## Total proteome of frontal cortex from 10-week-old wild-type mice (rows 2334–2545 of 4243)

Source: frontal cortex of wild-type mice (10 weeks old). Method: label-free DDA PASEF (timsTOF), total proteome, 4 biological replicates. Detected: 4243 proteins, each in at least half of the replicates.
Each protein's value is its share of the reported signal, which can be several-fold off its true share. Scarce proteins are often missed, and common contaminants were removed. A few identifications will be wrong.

  Fgg, Fibrinogen gamma chain [Q8VCM7]: 39 ppm
  Syt12, Synaptotagmin-12 [Q920N7]: 39 ppm
  Erc1, ELKS/Rab6-interacting/CAST family member 1 [Q99MI1]: 39 ppm
  Sf3b1, Splicing factor 3B subunit 1 [Q99NB9]: 39 ppm
  Gtpbp1, GTP-binding protein 1 [O08582]: 39 ppm
  Smarcd1, SWI/SNF-related matrix-associated actin-dependent regulator of chromatin subfamily D member 1 [Q61466]: 39 ppm
  Nudt21, Cleavage and polyadenylation specificity factor subunit 5 [Q9CQF3]: 39 ppm
  Gnb4, Guanine nucleotide-binding protein subunit beta-4 [P29387]: 39 ppm
  Lrrc8a, Volume-regulated anion channel subunit LRRC8A [Q80WG5]: 39 ppm
  Pten, Phosphatidylinositol 3,4,5-trisphosphate 3-phosphatase and dual-specificity protein phosphatase PTEN [O08586]: 39 ppm
  Srp54, Signal recognition particle subunit SRP54 [P14576]: 39 ppm
  Cnnm3, Metal transporter CNNM3 [Q32NY4]: 39 ppm
  Sae1, SUMO-activating enzyme subunit 1 [Q9R1T2]: 39 ppm
  Eipr1, EARP and GARP complex-interacting protein 1 [Q8K0G5]: 39 ppm
  Gys1, Glycogen [starch] synthase, muscle [Q9Z1E4]: 39 ppm
  Rims3, Regulating synaptic membrane exocytosis protein 3 [Q80U57]: 39 ppm
  Tmx3, Protein disulfide-isomerase TMX3 [Q8BXZ1]: 39 ppm
  Ide, Insulin-degrading enzyme [Q9JHR7]: 39 ppm
  Nt5dc3, 5'-nucleotidase domain-containing protein 3 [Q3UHB1]: 39 ppm
  Mydgf, Myeloid-derived growth factor [Q9CPT4]: 39 ppm
  Rev3l, DNA polymerase zeta catalytic subunit [Q61493]: 39 ppm
  Fam98a, Protein FAM98A [Q3TJZ6]: 39 ppm
  Gpc4, Glypican-4 [P51655]: 39 ppm
  Ralgps1, Ras-specific guanine nucleotide-releasing factor RalGPS1 [A2AR50]: 39 ppm
  Bclaf1, Bcl-2-associated transcription factor 1 [Q8K019]: 39 ppm
  Fam171a2, Protein FAM171A2 [A2A699]: 39 ppm
  Ralgapa1, Ral GTPase-activating protein subunit alpha-1 [Q6GYP7]: 39 ppm
  Map4k4, Mitogen-activated protein kinase kinase kinase kinase 4 [P97820]: 39 ppm
  Fam177a1, Protein FAM177A1 [Q8BR63]: 39 ppm
  Kazn, Kazrin [Q69ZS8]: 39 ppm
  Rab12, Ras-related protein Rab-12 [P35283]: 38 ppm
  Abce1, ATP-binding cassette sub-family E member 1 [P61222]: 38 ppm
  Katnal1, Katanin p60 ATPase-containing subunit A-like 1 [Q8K0T4]: 38 ppm
  Cyp46a1, Cholesterol 24-hydroxylase [Q9WVK8]: 38 ppm
  Tra2a, Transformer-2 protein homolog alpha [Q6PFR5]: 38 ppm
  Nos1, Nitric oxide synthase 1 [Q9Z0J4]: 38 ppm
  Brpf3, Bromodomain and PHD finger-containing protein 3 [B2KF05]: 38 ppm
  Clta, Clathrin light chain A [O08585]: 38 ppm
  Ppp2r5a, Serine/threonine-protein phosphatase 2A 56 kDa regulatory subunit alpha isoform [Q6PD03]: 38 ppm
  Rbm5, RNA-binding protein 5 [Q91YE7]: 38 ppm
  Fmnl2, Formin-like protein 2 [A2APV2]: 38 ppm
  Nck1, SH2/SH3 adapter protein Nck1 [Q99M51]: 38 ppm
  Tpm4, Tropomyosin alpha-4 chain [Q6IRU2]: 38 ppm
  Slc27a4, Long-chain fatty acid transport protein 4 [Q91VE0]: 38 ppm
  Bmpr2, Bone morphogenetic protein receptor type-2 [O35607]: 38 ppm
  Slc4a3, Anion exchange protein 3 [P16283]: 38 ppm
  Sf3b3, Splicing factor 3B subunit 3 [Q921M3]: 38 ppm
  Map2k2, Dual specificity mitogen-activated protein kinase kinase 2 [Q63932]: 38 ppm
  Akt3, RAC-gamma serine/threonine-protein kinase [Q9WUA6]: 38 ppm
  Apc, Adenomatous polyposis coli protein [Q61315]: 38 ppm
  Gstk1, Glutathione S-transferase kappa 1 [Q9DCM2]: 37 ppm
  Cops5, COP9 signalosome complex subunit 5 [O35864]: 37 ppm
  Clptm1, Putative lipid scramblase CLPTM1 [Q8VBZ3]: 37 ppm
  Fhl1, Four and a half LIM domains protein 1 [P97447]: 37 ppm
  Rcc1, Regulator of chromosome condensation [Q8VE37]: 37 ppm
  H3-5, Histone H3.3C [P02301]: 37 ppm, found in 3 of 4
  Pnpo, Pyridoxine-5'-phosphate oxidase [Q91XF0]: 37 ppm
  Copg2, Coatomer subunit gamma-2 [Q9QXK3]: 37 ppm
  Numb, Protein numb homolog [Q9QZS3]: 37 ppm
  Snx30, Sorting nexin-30 [Q8CE50]: 37 ppm
  Wipf2, WAS/WASL-interacting protein family member 2 [Q6PEV3]: 37 ppm
  Abcb8, Mitochondrial potassium channel ATP-binding subunit [Q9CXJ4]: 37 ppm
  Drg2, Developmentally-regulated GTP-binding protein 2 [Q9QXB9]: 37 ppm
  Arid1a, AT-rich interactive domain-containing protein 1A [A2BH40]: 37 ppm
  Fam120c, Constitutive coactivator of PPAR-gamma-like protein 2 [Q8C3F2]: 37 ppm
  Slc25a23, Mitochondrial adenyl nucleotide antiporter SLC25A23 [Q6GQS1]: 37 ppm
  Smyd3, Histone-lysine N-methyltransferase SMYD3 [Q9CWR2]: 37 ppm
  Grcc10, Protein C10 [O35127]: 37 ppm
  Coa3, Cytochrome c oxidase assembly factor 3 homolog, mitochondrial [Q9D2R6]: 37 ppm
  Reps1, RalBP1-associated Eps domain-containing protein 1 [O54916]: 37 ppm
  Cox7c, Cytochrome c oxidase subunit 7C, mitochondrial [P17665]: 37 ppm
  Srgap2, SLIT-ROBO Rho GTPase-activating protein 2 [Q91Z67]: 37 ppm
  Arih1, E3 ubiquitin-protein ligase ARIH1 [Q9Z1K5]: 37 ppm
  Prickle2, Prickle-like protein 2 [Q80Y24]: 37 ppm
  Ptpn23, Tyrosine-protein phosphatase non-receptor type 23 [Q6PB44]: 37 ppm
  Ap1g1, AP-1 complex subunit gamma-1 [P22892]: 37 ppm
  Apool, MICOS complex subunit Mic27 [Q78IK4]: 37 ppm
  Fam171b, Protein FAM171B [Q14CH0]: 37 ppm
  Ric8a, Chaperone Ric-8A [Q3TIR3]: 37 ppm
  Kcnj3, G protein-activated inward rectifier potassium channel 1 [P63250]: 36 ppm
  Exoc4, Exocyst complex component 4 [O35382]: 36 ppm
  Stx16, Syntaxin-16 [Q8BVI5]: 36 ppm
  Rabggta, Geranylgeranyl transferase type-2 subunit alpha [Q9JHK4]: 36 ppm
  Samd14, Sterile alpha motif domain-containing protein 14 [Q8K070]: 36 ppm
  Sart3, Spliceosome associated factor 3, U4/U6 recycling protein [Q9JLI8]: 36 ppm
  Rftn2, Raftlin-2 [Q8CHX7]: 36 ppm
  Ptges2, Prostaglandin E synthase 2 [Q8BWM0]: 36 ppm
  Pdk2, [Pyruvate dehydrogenase (acetyl-transferring)] kinase isozyme 2, mitochondrial [Q9JK42]: 36 ppm
  Atrx, Transcriptional regulator ATRX [Q61687]: 36 ppm
  Dab2ip, Disabled homolog 2-interacting protein [Q3UHC7]: 36 ppm
  Sec23a, Protein transport protein Sec23A [Q01405]: 36 ppm
  Gmpr, GMP reductase 1 [Q9DCZ1]: 36 ppm
  Camta1, Calmodulin-binding transcription activator 1 [A2A891]: 36 ppm
  Kcnq2, Potassium voltage-gated channel subfamily KQT member 2 [Q9Z351]: 36 ppm
  Vps45, Vacuolar protein sorting-associated protein 45 [P97390]: 36 ppm
  Nedd4, E3 ubiquitin-protein ligase NEDD4 [P46935]: 36 ppm
  Camlg, Guided entry of tail-anchored proteins factor CAMLG [P49070]: 36 ppm
  Gcdh, Glutaryl-CoA dehydrogenase, mitochondrial [Q60759]: 36 ppm
  Mlip, Muscular LMNA-interacting protein [Q5FW52]: 36 ppm
  Akap12, A-kinase anchor protein 12 [Q9WTQ5]: 36 ppm
  Cpt1a, Carnitine O-palmitoyltransferase 1, liver isoform [P97742]: 36 ppm
  Dnajc11, DnaJ homolog subfamily C member 11 [Q5U458]: 36 ppm
  Adrm1, Proteasomal ubiquitin receptor ADRM1 [Q9JKV1]: 36 ppm
  Ddx46, Probable ATP-dependent RNA helicase DDX46 [Q569Z5]: 36 ppm
  Aldh1a2, Retinal dehydrogenase 2 [Q62148]: 36 ppm
  Efr3a, Protein EFR3 homolog A [Q8BG67]: 36 ppm
  Gfus, GDP-L-fucose synthase [P23591]: 36 ppm
  Cntn4, Contactin-4 [Q69Z26]: 36 ppm
  Ap3s1, AP-3 complex subunit sigma-1 [Q9DCR2]: 36 ppm
  Ighg1, Ig gamma-1 chain C region secreted form [P01868]: 36 ppm
  Stard10, START domain-containing protein 10 [Q9JMD3]: 35 ppm
  Ocrl, Inositol polyphosphate 5-phosphatase OCRL [Q6NVF0]: 35 ppm
  Txlna, Alpha-taxilin [Q6PAM1]: 35 ppm
  Armc8, Armadillo repeat-containing protein 8 [Q9DBR3]: 35 ppm
  Vps33b, Vacuolar protein sorting-associated protein 33B [P59016]: 35 ppm
  Ttll12, Tubulin--tyrosine ligase-like protein 12 [Q3UDE2]: 35 ppm
  Ntrk3, NT-3 growth factor receptor [Q6VNS1]: 35 ppm
  Homer2, Homer protein homolog 2 [Q9QWW1]: 35 ppm
  Emc8, ER membrane protein complex subunit 8 [O70378]: 35 ppm
  Arhgap39, Rho GTPase-activating protein 39 [P59281]: 35 ppm
  Abcd3, ATP-binding cassette sub-family D member 3 [P55096]: 35 ppm
  Pfdn6, Prefoldin subunit 6 [Q03958]: 35 ppm
  Esyt1, Extended synaptotagmin-1 [Q3U7R1]: 35 ppm
  Rptor, Regulatory-associated protein of mTOR [Q8K4Q0]: 35 ppm
  Gatd1, Glutamine amidotransferase-like class 1 domain-containing protein 1 [Q8BFQ8]: 35 ppm
  Arpp19, cAMP-regulated phosphoprotein 19 [P56212]: 35 ppm
  Ado, 2-aminoethanethiol dioxygenase [Q6PDY2]: 35 ppm
  Efnb3, Ephrin-B3 [O35393]: 35 ppm
  Cox7a2l, Cytochrome c oxidase subunit 7A2-like, mitochondrial [Q61387]: 35 ppm
  Mios, GATOR2 complex protein MIOS [Q8VE19]: 35 ppm
  Sh2d5, SH2 domain-containing protein 5 [Q8JZW5]: 35 ppm
  Pde4a, 3',5'-cyclic-AMP phosphodiesterase 4A [O89084]: 35 ppm
  Cbr4, 3-oxoacyl-[acyl-carrier-protein] reductase [Q91VT4]: 35 ppm
  Acot2, Acyl-coenzyme A thioesterase 2, mitochondrial [Q9QYR9]: 35 ppm
  Dagla, Diacylglycerol lipase-alpha [Q6WQJ1]: 35 ppm
  Clmn, Calmin [Q8C5W0]: 35 ppm
  Chmp2a, Charged multivesicular body protein 2a [Q9DB34]: 35 ppm
  Reps2, RalBP1-associated Eps domain-containing protein 2 [Q80XA6]: 35 ppm
  Gng7, Guanine nucleotide-binding protein G(I)/G(S)/G(O) subunit gamma-7 [Q61016]: 35 ppm
  Dgkz, Diacylglycerol kinase zeta [Q80UP3]: 35 ppm
  Gng2, Guanine nucleotide-binding protein G(I)/G(S)/G(O) subunit gamma-2 [P63213]: 35 ppm
  Chmp3, Charged multivesicular body protein 3 [Q9CQ10]: 35 ppm
  Epm2aip1, EPM2A-interacting protein 1 [Q8VEH5]: 35 ppm
  Prrc2c, Protein PRRC2C [Q3TLH4]: 35 ppm
  Stx8, Syntaxin-8 [O88983]: 35 ppm
  Atg4b, Cysteine protease ATG4B [Q8BGE6]: 35 ppm
  Tusc2, Tumor suppressor candidate 2 [Q9WVF8]: 34 ppm
  Sars2, Serine--tRNA ligase, mitochondrial [Q9JJL8]: 34 ppm
  Kcmf1, E3 ubiquitin-protein ligase KCMF1 [Q80UY2]: 34 ppm
  Cbs, Cystathionine beta-synthase [Q91WT9]: 34 ppm
  Hnrnpul1, Heterogeneous nuclear ribonucleoprotein U-like protein 1 [Q8VDM6]: 34 ppm
  Exoc5, Exocyst complex component 5 [Q3TPX4]: 34 ppm
  Synrg, Synergin gamma [Q5SV85]: 34 ppm
  Prex1, Phosphatidylinositol 3,4,5-trisphosphate-dependent Rac exchanger 1 protein [Q69ZK0]: 34 ppm
  Fam114a2, Protein FAM114A2 [Q8VE88]: 34 ppm
  Apex1, DNA repair nuclease/redox regulator APEX1 [P28352]: 34 ppm
  Inpp5f, Phosphatidylinositide phosphatase SAC2 [Q8CDA1]: 34 ppm
  Lactb, Serine beta-lactamase-like protein LACTB, mitochondrial [Q9EP89]: 34 ppm
  Kiaa1549, UPF0606 protein KIAA1549 [Q68FD9]: 34 ppm
  Tmem106b, Transmembrane protein 106B [Q80X71]: 34 ppm
  Adhfe1, Hydroxyacid-oxoacid transhydrogenase, mitochondrial [Q8R0N6]: 34 ppm
  Cpt2, Carnitine O-palmitoyltransferase 2, mitochondrial [P52825]: 34 ppm
  Armc6, Armadillo repeat-containing protein 6 [Q8BNU0]: 34 ppm
  Gabbr1, Gamma-aminobutyric acid type B receptor subunit 1 [Q9WV18]: 34 ppm
  Cdh11, Cadherin-11 [P55288]: 34 ppm
  Arhgef12, Rho guanine nucleotide exchange factor 12 [Q8R4H2]: 34 ppm
  Kcnd2, A-type voltage-gated potassium channel KCND2 [Q9Z0V2]: 34 ppm
  Nudt5, ADP-sugar pyrophosphatase [Q9JKX6]: 34 ppm
  Slc44a1, Choline transporter-like protein 1 [Q6X893]: 34 ppm
  Cdc5l, Cell division cycle 5-like protein [Q6A068]: 34 ppm
  Ufd1, Ubiquitin recognition factor in ER-associated degradation protein 1 [P70362]: 34 ppm
  Mia3, Transport and Golgi organization protein 1 homolog [Q8BI84]: 34 ppm
  Pgbd5, PiggyBac transposable element-derived protein 5 [D3YZI9]: 33 ppm
  Ufc1, Ubiquitin-fold modifier-conjugating enzyme 1 [Q9CR09]: 33 ppm
  Inpp5j, Phosphatidylinositol 4,5-bisphosphate 5-phosphatase A [P59644]: 33 ppm
  Myo1b, Unconventional myosin-Ib [P46735]: 33 ppm
  Impdh2, Inosine-5'-monophosphate dehydrogenase 2 [P24547]: 33 ppm
  Reep5, Receptor expression-enhancing protein 5 [Q60870]: 33 ppm
  Msrb2, Methionine-R-sulfoxide reductase B2, mitochondrial [Q78J03]: 33 ppm
  Arfgef2, Brefeldin A-inhibited guanine nucleotide-exchange protein 2 [A2A5R2]: 33 ppm
  Exoc7, Exocyst complex component 7 [O35250]: 33 ppm
  Osbpl6, Oxysterol-binding protein-related protein 6 [Q8BXR9]: 33 ppm
  Tmem245, Transmembrane protein 245 [B1AZA5]: 33 ppm
  Atg2b, Autophagy-related protein 2 homolog B [Q80XK6]: 33 ppm
  Ppp1r16a, Protein phosphatase 1 regulatory subunit 16A [Q923M0]: 33 ppm
  Numa1, Nuclear mitotic apparatus protein 1 [E9Q7G0]: 33 ppm
  Nherf2, Na(+)/H(+) exchange regulatory cofactor NHE-RF2 [Q9JHL1]: 33 ppm
  Dcun1d1, DCN1-like protein 1 [Q9QZ73]: 33 ppm
  Nrdc, Nardilysin [Q8BHG1]: 33 ppm
  Cnr1, Cannabinoid receptor 1 [P47746]: 33 ppm
  Gabrb1, Gamma-aminobutyric acid receptor subunit beta-1 [P50571]: 33 ppm
  Mcat, Malonyl-CoA-acyl carrier protein transacylase, mitochondrial [Q8R3F5]: 33 ppm
  Limch1, LIM and calponin homology domains-containing protein 1 [Q3UH68]: 33 ppm
  Bckdha, 2-oxoisovalerate dehydrogenase subunit alpha, mitochondrial [P50136]: 33 ppm
  Macrod1, ADP-ribose glycohydrolase MACROD1 [Q922B1]: 33 ppm
  Adk, Adenosine kinase [P55264]: 33 ppm
  Trim32, E3 ubiquitin-protein ligase TRIM32 [Q8CH72]: 32 ppm
  Sugp2, SURP and G-patch domain-containing protein 2 [Q8CH09]: 32 ppm
  Ostf1, Osteoclast-stimulating factor 1 [Q62422]: 32 ppm
  Nt5c3a, Cytosolic 5'-nucleotidase 3A [Q9D020]: 32 ppm
  Scg2, Secretogranin-2 [Q03517]: 32 ppm
  Pllp, Plasmolipin [Q9DCU2]: 32 ppm
  Lzts3, Leucine zipper putative tumor suppressor 3 [A2AHG0]: 32 ppm
  Pgam2, Phosphoglycerate mutase 2 [O70250]: 32 ppm
  Mprip, Myosin phosphatase Rho-interacting protein [P97434]: 32 ppm
  Igkc, Immunoglobulin kappa constant [P01837]: 32 ppm
  Psmb6, Proteasome subunit beta type-6 [Q60692]: 32 ppm
  Fdxr, NADPH:adrenodoxin oxidoreductase, mitochondrial [Q61578]: 32 ppm
  Ppm1f, Protein phosphatase 1F [Q8CGA0]: 32 ppm
  Larp1, La-related protein 1 [Q6ZQ58]: 32 ppm
  Oxsm, 3-oxoacyl-[acyl-carrier-protein] synthase, mitochondrial [Q9D404]: 32 ppm
  Dip2a, Disco-interacting protein 2 homolog A [Q8BWT5]: 32 ppm